## LOC101254439 – Serine hydroxymethyltransferase in Solanum lycopersicum

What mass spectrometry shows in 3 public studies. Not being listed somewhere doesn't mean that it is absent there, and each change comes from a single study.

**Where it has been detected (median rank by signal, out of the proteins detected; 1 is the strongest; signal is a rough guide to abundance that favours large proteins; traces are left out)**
* leaf: #63 of 2100 (1 study)
* stamen: #680 of 2100 (1 study)

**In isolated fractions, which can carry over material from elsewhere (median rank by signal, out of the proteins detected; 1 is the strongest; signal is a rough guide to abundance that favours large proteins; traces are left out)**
* phloem exudate: #460 of 1900 (1 study)